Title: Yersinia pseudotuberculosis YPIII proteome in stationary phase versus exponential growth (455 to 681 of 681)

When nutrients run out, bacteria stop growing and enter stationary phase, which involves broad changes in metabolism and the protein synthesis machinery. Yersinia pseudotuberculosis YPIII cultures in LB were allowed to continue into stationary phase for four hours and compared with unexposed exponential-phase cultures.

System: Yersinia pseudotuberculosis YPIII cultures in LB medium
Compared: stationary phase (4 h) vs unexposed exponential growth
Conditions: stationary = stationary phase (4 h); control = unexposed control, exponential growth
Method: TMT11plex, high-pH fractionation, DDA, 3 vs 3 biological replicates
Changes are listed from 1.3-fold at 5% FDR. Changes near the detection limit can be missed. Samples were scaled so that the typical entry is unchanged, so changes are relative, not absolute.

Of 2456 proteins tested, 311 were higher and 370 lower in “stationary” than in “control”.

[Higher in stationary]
YPK_3277 — 1.4×, 3/3 agree, q=0.004
YPK_2204 (Ribose/galactose isomerase) — 1.4×, 3/3 agree, q=0.0007
gmhA (Phosphoheptose isomerase) — 1.4×, 3/3 agree, q=0.002
YPK_1631 (ABC transporter related) — 1.4×, 3/3 agree, q=0.01
ghrB (Glyoxylate/hydroxypyruvate reductase B) — 1.4×, 3/3 agree, q=0.003
nfuA (Fe/S biogenesis protein NfuA) — 1.4×, 3/3 agree, q=0.003
YPK_3606 (Aerobic respiration control protein ArcA) — 1.4×, 3/3 agree, q=0.001
YPK_3958 (Glycerophosphodiester phosphodiesterase) — 1.4×, 3/3 agree, q=0.002
YPK_0831 — 1.4×, 3/3 agree, q=0.0008
YPK_1192 — 1.4×, 3/3 agree, q=0.003
YPK_1359 (Uncharacterized protein) — 1.4×, 3/3 agree, q=0.02
YPK_1145 (Permease IIC component) — 1.3×, 3/3 agree, q=0.006
argH (Argininosuccinate lyase) — 1.3×, 3/3 agree, q=0.0008
YPK_1574 (YhcH/YjgK/YiaL family protein) — 1.3×, 3/3 agree, q=0.01
YPK_2565 (Ribose/galactose/methyl galactoside import ATP-binding protein) — 1.3×, 3/3 agree, q=0.0008
atpA (ATP synthase subunit alpha) — 1.3×, 3/3 agree, q=0.0008
YPK_2309 (Flagella biosynthesis regulator) — 1.3×, 3/3 agree, q=0.01
YPK_3617 (OmpA/MotB domain protein) — 1.3×, 3/3 agree, q=0.002
YPK_0997 (Chondroitin sulfate ABC lyase) — 1.3×, 3/3 agree, q=0.003
YPK_0271 (YheO domain protein) — 1.3×, 3/3 agree, q=0.002
YPK_3387 (Periplasmic binding protein/LacI transcriptional regulator) — 1.3×, 3/3 agree, q=0.002
YPK_2949 (Phospho-2-dehydro-3-deoxyheptonate aldolase) — 1.3×, 3/3 agree, q=0.002
nqrD (Na(+)-translocating NADH-quinone reductase subunit D) — 1.3×, 3/3 agree, q=0.002
YPK_3403 (Carbohydrate kinase FGGY) — 1.3×, 3/3 agree, q=0.02
YPK_4113 — 1.3×, 3/3 agree, q=0.002
YPK_0377 (Maltose/maltodextrin transport system permease protein) — 1.3×, 3/3 agree, q=0.006
kdsA (2-dehydro-3-deoxyphosphooctonate aldolase) — 1.3×, 3/3 agree, q=0.0007
YPK_4183 (AsmA family protein) — 1.3×, 3/3 agree, q=0.007
YPK_1845 (D-2-hydroxyglutarate dehydrogenase) — 1.3×, 3/3 agree, q=0.0008
YPK_3299 (FAD:protein FMN transferase) — 1.3×, 3/3 agree, q=0.02
YPK_1758 (Chemotaxis protein CheY) — 1.3×, 3/3 agree, q=0.01
YPK_4229 — 1.3×, 3/3 agree, q=0.001
lipA (Lipoyl synthase) — 1.3×, 3/3 agree, q=0.0009
YPK_1042 (Protease 3) — 1.3×, 3/3 agree, q=0.002
YPK_3389 (Cytochrome b562) — 1.3×, 3/3 agree, q=0.0009
fdhD (Sulfur carrier protein FdhD) — 1.3×, 3/3 agree, q=0.004
YPK_3531 (Acetolactate synthase) — 1.3×, 3/3 agree, q=0.007
YPK_3357 (Phospho-2-dehydro-3-deoxyheptonate aldolase) — 1.3×, 3/3 agree, q=0.002
nudC (NAD-capped RNA hydrolase NudC) — 1.3×, 3/3 agree, q=0.003
YPK_3686 (Extracellular solute-binding protein family 5) — 1.3×, 3/3 agree, q=0.001
YPK_2118 (Fumarylacetoacetate (FAA) hydrolase) — 1.3×, 3/3 agree, q=0.001
YPK_0312 — 1.3×, 3/3 agree, q=0.007
YPK_2705 (Threonine aldolase) — 1.3×, 3/3 agree, q=0.003
YPK_1632 (Phosphomannomutase) — 1.3×, 3/3 agree, q=0.0009
YPK_1674 (DinI family protein) — 1.3×, 3/3 agree, q=0.01
YPK_3622 (Phosphoserine phosphatase) — 1.3×, 3/3 agree, q=0.001
YPK_0996 (Sulfatase) — 1.3×, 3/3 agree, q=0.02
YPK_3417 (Transcriptional regulator, DeoR family) — 1.3×, 3/3 agree, q=0.001
YPK_3814 (Succinate dehydrogenase iron-sulfur subunit) — 1.3×, 3/3 agree, q=0.001
YPK_3776 (2',3'-cyclic-nucleotide 2'-phosphodiesterase/3'-nucleotidase) — 1.3×, 3/3 agree, q=0.01
nuoH (NADH-quinone oxidoreductase subunit H) — 1.3×, 2/2 agree, q=0.02
YPK_3469 — 1.3×, 3/3 agree, q=0.04
YPK_2068 (Oligopeptide transport system permease protein OppC) — 1.3×, 3/3 agree, q=0.003
diaA (DnaA initiator-associating protein DiaA) — 1.3×, 3/3 agree, q=0.008
ccmE (Cytochrome c-type biogenesis protein CcmE) — 1.3×, 2/2 agree, q=0.05
YPK_1718 (Adenylosuccinate lyase) — 1.3×, 3/3 agree, q=0.001
YPK_3267 (Thioredoxin peroxidase) — 1.3×, 3/3 agree, q=0.001
YPK_1036 — 1.3×, 3/3 agree, q=0.002
murI (Glutamate racemase) — 1.3×, 3/3 agree, q=0.005
deoC (Deoxyribose-phosphate aldolase) — 1.3×, 3/3 agree, q=0.04
YPK_2375 (L-cystine transport system permease protein TcyL) — 1.3×, 3/3 agree, q=0.01
YPK_2943 (UDP-glucose 4-epimerase) — 1.3×, 3/3 agree, q=0.04
YPK_0555 (Mannitol dehydrogenase domain) — 1.3×, 3/3 agree, q=0.004
YPK_2787 (Inner membrane ABC transporter permease protein YejB) — 1.3×, 3/3 agree, q=0.005
YPK_3949 (Protein tyrosine/serine phosphatase) — 1.3×, 3/3 agree, q=0.03
YPK_0820 (Adenine DNA glycosylase) — 1.3×, 3/3 agree, q=0.05
gpmB (Probable phosphoglycerate mutase GpmB) — 1.3×, 3/3 agree, q=0.002
YPK_3873 (Stress protein) — 1.3×, 3/3 agree, q=0.001
YPK_2122 (Septum site-determining protein MinD) — 1.3×, 3/3 agree, q=0.0009
YPK_2442 (Oligopeptidase B) — 1.3×, 3/3 agree, q=0.003
mtnK (Methylthioribose kinase) — 1.3×, 3/3 agree, q=0.009
YPK_1360 (thioredoxin-dependent peroxiredoxin) — 1.3×, 3/3 agree, q=0.001
ppnP (Pyrimidine/purine nucleoside phosphorylase) — 1.3×, 3/3 agree, q=0.004
mtnD (Acireductone dioxygenase) — 1.3×, 3/3 agree, q=0.003
YPK_3683 — 1.3×, 3/3 agree, q=0.01
zapD (Cell division protein ZapD) — 1.3×, 3/3 agree, q=0.004
YPK_0240 (Transcriptional regulator, LacI family) — 1.3×, 3/3 agree, q=0.009
YPK_0468 (dTTP/UTP pyrophosphatase) — 1.3×, 3/3 agree, q=0.007
YPK_3530 (Acetolactate synthase small subunit) — 1.3×, 3/3 agree, q=0.002
fadI (3-ketoacyl-CoA thiolase) — 1.3×, 3/3 agree, q=0.005
YPK_4026 — 1.3×, 3/3 agree, q=0.002
YPK_3471 (2-amino-4-hydroxy-6-hydroxymethyldihydropteridine pyrophosphokinase) — 1.3×, 3/3 agree, q=0.005
YPK_3187 (Glycosyl transferase family 2) — 1.3×, 3/3 agree, q=0.01
YPK_4156 — 1.3×, 3/3 agree, q=0.001

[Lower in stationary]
YPK_1104 (Endonuclease/exonuclease/phosphatase) — 1.4×, 2/2 agree, q=0.02
YPK_3443 (6-carboxy-5,6,7,8-tetrahydropterin synthase) — 1.4×, 3/3 agree, q=0.001
YPK_3604 (Bifunctional aspartokinase/homoserine dehydrogenase) — 1.4×, 3/3 agree, q=0.0006
YPK_0285 — 1.4×, 3/3 agree, q=0.0005
rplE (Large ribosomal subunit protein uL5) — 1.4×, 3/3 agree, q=0.0005
YPK_2294 (Antitoxin) — 1.4×, 3/3 agree, q=0.03
YPK_2049 (Outer membrane protein W) — 1.4×, 3/3 agree, q=0.02
rpsC (Small ribosomal subunit protein uS3) — 1.4×, 3/3 agree, q=0.0004
rnfC (Ion-translocating oxidoreductase complex subunit C) — 1.4×, 3/3 agree, q=0.002
rpsK (Small ribosomal subunit protein uS11) — 1.4×, 3/3 agree, q=0.0006
nrdI (Protein NrdI) — 1.4×, 3/3 agree, q=0.01
hslU (ATP-dependent protease ATPase subunit HslU) — 1.4×, 3/3 agree, q=0.0005
YPK_2591 (ImcF domain protein) — 1.4×, 3/3 agree, q=0.007
rpsN (Small ribosomal subunit protein uS14) — 1.4×, 3/3 agree, q=0.0005
YPK_2378 (Integrase domain protein SAM domain protein) — 1.4×, 3/3 agree, q=0.0006
astB (N-succinylarginine dihydrolase) — 1.4×, 3/3 agree, q=0.004
rplK (Large ribosomal subunit protein uL11) — 1.4×, 3/3 agree, q=0.0005
YPK_1762 (Uncharacterized protein) — 1.4×, 3/3 agree, q=0.02
PIBX077 — 1.4×, 3/3 agree, q=0.04
rplI (Large ribosomal subunit protein bL9) — 1.4×, 3/3 agree, q=0.0005
YPK_0081 (Transcriptional regulatory protein UhpA) — 1.4×, 3/3 agree, q=0.01
rpsO (Small ribosomal subunit protein uS15) — 1.4×, 3/3 agree, q=0.0005
der (GTPase Der) — 1.4×, 3/3 agree, q=0.0005
rplP (Large ribosomal subunit protein uL16) — 1.4×, 3/3 agree, q=0.0008
YPK_3014 (Zinc ribbon-containing protein) — 1.4×, 3/3 agree, q=0.0007
YPK_1821 (Translation initiation factor IF-3) — 1.4×, 3/3 agree, q=0.0006
rplC (Large ribosomal subunit protein uL3) — 1.4×, 3/3 agree, q=0.0005
rplA (Large ribosomal subunit protein uL1) — 1.4×, 3/3 agree, q=0.0005
YPK_0634 — 1.4×, 3/3 agree, q=0.0005
rpsI (Small ribosomal subunit protein uS9) — 1.4×, 3/3 agree, q=0.0005
YPK_4237 (Extracellular solute-binding protein family 3) — 1.4×, 3/3 agree, q=0.006
lsrK (Autoinducer-2 kinase) — 1.4×, 3/3 agree, q=0.005
YPK_4234 (Phosphate ABC transporter, ATPase subunit) — 1.4×, 3/3 agree, q=0.0005
rplT (Large ribosomal subunit protein bL20) — 1.4×, 3/3 agree, q=0.0005
arnC (Undecaprenyl-phosphate 4-deoxy-4-formamido-L-arabinose transferase) — 1.4×, 3/3 agree, q=0.004
rpmB (Large ribosomal subunit protein bL28) — 1.4×, 3/3 agree, q=0.0006
YPK_0453 — 1.4×, 3/3 agree, q=0.005
YPK_1815 (Periplasmic solute binding protein) — 1.4×, 3/3 agree, q=0.001
YPK_2042 (Anthranilate synthase component 1) — 1.4×, 3/3 agree, q=0.004
YPK_3870 (Fimbrial biogenesis outer membrane usher protein) — 1.4×, 2/2 agree, q=0.05
YPK_1559 (Transcriptional regulator, LysR family) — 1.4×, 3/3 agree, q=0.003
lsrG ((4S)-4-hydroxy-5-phosphonooxypentane-2,3-dione isomerase) — 1.4×, 3/3 agree, q=0.03
rlmM (Ribosomal RNA large subunit methyltransferase M) — 1.4×, 3/3 agree, q=0.0006
YPK_1481 (Type VI secretion system effector, Hcp1 family) — 1.4×, 3/3 agree, q=0.004
YPK_2220 (Formiminoglutamate deiminase) — 1.4×, 3/3 agree, q=0.002
YPK_4068 (Periplasmic binding protein/LacI transcriptional regulator) — 1.4×, 3/3 agree, q=0.004
rpmA (Large ribosomal subunit protein bL27) — 1.4×, 3/3 agree, q=0.0006
fusA (Elongation factor G) — 1.4×, 3/3 agree, q=0.0006
rplX (Large ribosomal subunit protein uL24) — 1.4×, 3/3 agree, q=0.0006
YPK_2710 (Arginine transport ATP-binding protein ArtP) — 1.4×, 3/3 agree, q=0.01
rplN (Large ribosomal subunit protein uL14) — 1.4×, 3/3 agree, q=0.0006
YPK_1896 (Phage shock protein C, PspC) — 1.4×, 3/3 agree, q=0.002
YPK_2734 (Putative transport protein YPK_2734) — 1.4×, 3/3 agree, q=0.002
YPK_2887 — 1.4×, 3/3 agree, q=0.003
tusA (Sulfur carrier protein TusA) — 1.4×, 3/3 agree, q=0.002
YPK_3041 (PfkB domain protein) — 1.4×, 3/3 agree, q=0.04
rpsR (Small ribosomal subunit protein bS18) — 1.4×, 3/3 agree, q=0.0007
rlmI (Ribosomal RNA large subunit methyltransferase I) — 1.4×, 3/3 agree, q=0.0007
YPK_0737 (Diguanylate cyclase/phosphodiesterase with PAS/PAC sensor(S)) — 1.4×, 3/3 agree, q=0.02
YPK_4040 (peptidylprolyl isomerase) — 1.4×, 3/3 agree, q=0.001
YPK_2443 — 1.4×, 3/3 agree, q=0.01
arnA (Bifunctional polymyxin resistance protein ArnA) — 1.4×, 3/3 agree, q=0.0006
YPK_0233 (Formate/nitrite transporter) — 1.4×, 3/3 agree, q=0.01
YPK_3858 — 1.4×, 3/3 agree, q=0.002
YPK_2138 — 1.4×, 3/3 agree, q=0.002
YPK_0300 — 1.4×, 3/3 agree, q=0.0007
YPK_1950 (Acetolactate synthase) — 1.4×, 3/3 agree, q=0.03
YPK_4248 — 1.4×, 3/3 agree, q=0.0007
YPK_2140 (High-affinity zinc uptake system protein ZnuA) — 1.4×, 3/3 agree, q=0.004
rapA (RNA polymerase-associated protein RapA) — 1.4×, 3/3 agree, q=0.001
YPK_3232 — 1.4×, 3/3 agree, q=0.0007
rplQ (Large ribosomal subunit protein bL17) — 1.4×, 3/3 agree, q=0.0007
YPK_2139 (Peptidase M23B) — 1.4×, 3/3 agree, q=0.01
YPK_1681 (Large ribosomal RNA subunit accumulation protein YceD) — 1.4×, 3/3 agree, q=0.0007
YPK_1096 (D-methionine ABC transporter, ATPase subunit) — 1.4×, 3/3 agree, q=0.003
YPK_0116 (oligopeptidase A) — 1.4×, 3/3 agree, q=0.0007
YPK_2233 (Calcium/proton exchanger) — 1.4×, 3/3 agree, q=0.02
YPK_0631 (DUF3892 domain-containing protein) — 1.4×, 3/3 agree, q=0.004
YPK_1376 (Binding-protein-dependent transport systems inner membrane component) — 1.4×, 3/3 agree, q=0.005
YPK_3223 (DNA-binding transcriptional activator DecR) — 1.4×, 3/3 agree, q=0.01
YPK_2104 (Transcriptional regulator, LysR family) — 1.4×, 3/3 agree, q=0.04
PIBX083 — 1.3×, 3/3 agree, q=0.01
YPK_0652 (UPF0441 protein YPK_0652) — 1.3×, 3/3 agree, q=0.002
YPK_0303 — 1.3×, 3/3 agree, q=0.0009
YPK_RS19035 — 1.3×, 3/3 agree, q=0.002
YPK_1277 (Iron-sulfur cluster assembly scaffold protein IscU) — 1.3×, 3/3 agree, q=0.0007
YPK_2640 — 1.3×, 3/3 agree, q=0.0007
YPK_0739 (Efflux pump membrane transporter) — 1.3×, 3/3 agree, q=0.03
PIBX007 — 1.3×, 3/3 agree, q=0.001
mnmG (tRNA uridine 5-carboxymethylaminomethyl modification enzyme MnmG) — 1.3×, 3/3 agree, q=0.004
YPK_1577 (Glycosyl hydrolase-like 10 domain-containing protein) — 1.3×, 3/3 agree, q=0.005
rpoC (DNA-directed RNA polymerase subunit beta') — 1.3×, 3/3 agree, q=0.002
rpsM (Small ribosomal subunit protein uS13) — 1.3×, 3/3 agree, q=0.0009
YPK_3405 (ParD-like antitoxin of type II toxin-antitoxin system) — 1.3×, 3/3 agree, q=0.009
rimM (Ribosome maturation factor RimM) — 1.3×, 3/3 agree, q=0.0009
YPK_2435 (Periplasmic or exported protein) — 1.3×, 3/3 agree, q=0.001
YPK_2446 — 1.3×, 3/3 agree, q=0.001
YPK_1693 (Hydrolase, TatD family) — 1.3×, 3/3 agree, q=0.0009
YPK_3627 — 1.3×, 3/3 agree, q=0.02
YPK_3991 (Glycerol-3-phosphate dehydrogenase) — 1.3×, 3/3 agree, q=0.005
YPK_3720 (Luciferase-like monooxygenase) — 1.3×, 3/3 agree, q=0.002
trmD (tRNA (guanine-N(1)-)-methyltransferase) — 1.3×, 3/3 agree, q=0.002
YPK_3890 (Haemin-degrading family protein) — 1.3×, 3/3 agree, q=0.001
YPK_2793 (Pseudouridine synthase) — 1.3×, 3/3 agree, q=0.001
YPK_0821 — 1.3×, 3/3 agree, q=0.009
rpsF (Small ribosomal subunit protein bS6) — 1.3×, 3/3 agree, q=0.0008
YPK_1873 (Phosphoethanolamine transferase EptA) — 1.3×, 3/3 agree, q=0.01
YPK_2125 (Long-chain-fatty-acid--CoA ligase) — 1.3×, 3/3 agree, q=0.001
YPK_2513 (Invasin) — 1.3×, 3/3 agree, q=0.04
YPK_3064 (Outer membrane autotransporter barrel domain protein) — 1.3×, 3/3 agree, q=0.03
YPK_0527 (Stringent starvation protein B) — 1.3×, 3/3 agree, q=0.002
YPK_2010 — 1.3×, 3/3 agree, q=0.002
YPK_3322 (Aminotransferase class I and II) — 1.3×, 3/3 agree, q=0.006
YPK_3805 — 1.3×, 3/3 agree, q=0.03
YPK_4073 — 1.3×, 3/3 agree, q=0.001
YPK_2855 (catalase) — 1.3×, 3/3 agree, q=0.01
YPK_2437 (Copper resistance protein C) — 1.3×, 3/3 agree, q=0.003
YPK_0151 (Alpha-1,4 glucan phosphorylase) — 1.3×, 3/3 agree, q=0.001
YPK_3891 (Periplasmic binding protein) — 1.3×, 3/3 agree, q=0.009
rpoB (DNA-directed RNA polymerase subunit beta) — 1.3×, 3/3 agree, q=0.002
YPK_3492 (Pyruvate dehydrogenase complex repressor) — 1.3×, 3/3 agree, q=0.01
YPK_1115 (Quaternary amine transport ATP-binding protein) — 1.3×, 3/3 agree, q=0.003
aroK (Shikimate kinase 1) — 1.3×, 3/3 agree, q=0.003
YPK_3728 — 1.3×, 3/3 agree, q=0.001
YPK_0696 (Pili assembly chaperone) — 1.3×, 3/3 agree, q=0.04
pheS (Phenylalanine--tRNA ligase alpha subunit) — 1.3×, 3/3 agree, q=0.001
YPK_2393 (Flagellar assembly protein FliH) — 1.3×, 3/3 agree, q=0.008
YPK_1884 (YjbD family (DUF3811)) — 1.3×, 3/3 agree, q=0.01
YPK_0009 (WD40 domain protein beta Propeller) — 1.3×, 3/3 agree, q=0.02
YPK_1221 (Transcriptional regulator, XRE family) — 1.3×, 3/3 agree, q=0.008
YPK_2048 (Osmotically-inducible protein Y) — 1.3×, 3/3 agree, q=0.004
mtlD (Mannitol-1-phosphate 5-dehydrogenase) — 1.3×, 3/3 agree, q=0.001
YPK_0667 (2,5-didehydrogluconate reductase) — 1.3×, 3/3 agree, q=0.007
YPK_1426 (PTS system glucose-specific EIIA component) — 1.3×, 3/3 agree, q=0.001
YPK_1825 — 1.3×, 3/3 agree, q=0.001
YPK_1753 (Methyl-accepting chemotaxis sensory transducer) — 1.3×, 3/3 agree, q=0.001
YPK_2821 (Uncharacterized protein) — 1.3×, 3/3 agree, q=0.007
PIBX039 — 1.3×, 3/3 agree, q=0.008
PIBX003 — 1.3×, 3/3 agree, q=0.004
YPK_0486 (Succinic semialdehyde dehydrogenase) — 1.3×, 3/3 agree, q=0.001
YPK_3731 — 1.3×, 3/3 agree, q=0.001
YPK_1898 (YcjX family protein) — 1.3×, 3/3 agree, q=0.01
YPK_1397 (Uncharacterized protein) — 1.3×, 3/3 agree, q=0.007